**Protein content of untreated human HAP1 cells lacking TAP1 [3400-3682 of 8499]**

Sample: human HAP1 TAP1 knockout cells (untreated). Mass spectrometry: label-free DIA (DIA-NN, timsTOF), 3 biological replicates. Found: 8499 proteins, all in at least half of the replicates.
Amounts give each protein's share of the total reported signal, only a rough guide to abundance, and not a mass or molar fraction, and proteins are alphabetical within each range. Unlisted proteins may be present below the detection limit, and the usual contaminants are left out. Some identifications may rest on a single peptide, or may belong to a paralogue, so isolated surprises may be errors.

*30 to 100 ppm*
ACAP2
ACY1
AIDA
AKR1C1
ANAPC4
APBB1
APOOL
APP
ARAP1
ARFGEF1
ARFIP1
ARG2
ARIH2
ARMC6
ARMCX5
ASPSCR1
ATP5MJ
ATP6V0D1
ATR
ATXN2
AVEN
B3GAT3
B4GAT1
BCL2L13
BCORL1
BCS1L
BRD7
BRK1
C11orf68
CACNA2D1
CAMSAP2
CAP2
CASP8
CBFB
CCDC43
CCNB2
CCNT1
CDC34
CDC42EP1
CDC6
CDCA5
CDK5RAP1
CDK8
CDK9
CDKN2AIP
CDYL
CENPB
CEP78
CFAP97
CHCHD4
CHD5
CHMP3
CKS1B
CLK3
CLN5
CLN6
CMAS
CNOT11
COPS7A
CPNE2
CPSF4
CRABP2
CRLF3
CRTAP
CUX1
CWC25
CWF19L2
CYFIP2
DAGLB
DCAF1
DCTN6
DDB2
DGLUCY
DHODH
DIP2B
DIS3L2
DNAJC13
DNAJC17
DNAJC19
DPP9
DUSP12
EIF4E2
ELAVL2
ENOSF1
EPN1
ERC1
EYA3
FAM133B
FAM234A
FAM91A1
FBLN1
FHL2
FPGS
FSD1
GALM
GAN
GATM
GCAT
GCLM
GDAP2
GEMIN6
GFPT2
GOLGA2
GOLGA4
GRK6
GSN
GTF2H2
GUK1
GUSB
H6PD
HAUS4
HELZ
HMCES
HOOK3
HSDL1
IBA57
IER3IP1
IFIT5
INTS12
INTS13
IRF3
ITGA4
ITM2B
ITSN1
KCT2
KGD4
KIF15
KIN
KMT2D
L2HGDH
L3HYPDH
LIAT1
LMAN2L
LMO7
LONRF2
LRCH2
LRP1
MACF1
MAOA
MAP7D1
MARCHF5
MAX
MBNL1
MFN2
MIA3
MID1IP1
MKRN2
MLLT1
MNAT1
MRM3
MRPL13
MRPL22
MRPL47
MRPS17
MRPS33
MSMO1
MTMR2
MTPAP
NBAS
NDUFA6
NIPBL
NME4
NPEPL1
NRF1
NT5C3A
NTHL1
OGDHL
ORC2
OSGEP
P3H1
PALD1
PAPSS2
PARD3
PARD6B
PATL1
PCF11
PCYT2
PDCD4
PDZD11
PEX5
PHC2
PHKA2
PIK3C3
PISD
PNKP
PPIE
PPP4R3B
PSMD10
PSME4
PSRC1
PTER
RAB11FIP1
RAB3D
RAB4A
RANBP9
RBM38
RBM5
RBMXL1
RCCD1
RDH13
RECQL4
RIPK1
RNF113A
RNF138
RNF181
ROR2
RPRD2
RYBP
SACS
SBF1
SCARB1
SDC1
SERPINB1
SFSWAP
SFXN4
SKA3
SLC16A10
SLC25A15
SLC25A19
SLMAP
SMAD4
SMAP
SMC5
SPC24
SPDL1
SPECC1L
SPPL2A
SRGAP2
STAG1
STAU2
STEEP1
STK24
STRN3
STRN4
SUDS3
SURF1
TBC1D1
TBC1D10A
TBC1D23
TBC1D9B
TCF25
TDP2
TFB1M
THG1L
TMED1
TMEM192
TMEM205
TMEM209
TMEM230
TPMT
TRAM1
TRAPPC8
TRIM33
TRIM5
TRIOBP
TRIP11
TRIP6
TRMT1
TRO
TRRAP
TTC5
TXN2
UACA
UBQLN4
UFC1
UPF2
USF1
USP13
VASP
VCAM1
VPS16
WASF1
WDR4
WNK2
XPC
YEATS4
YIPF4
YIPF5
YJU2
YRDC
ZBED1
ZFAND6
ZFYVE19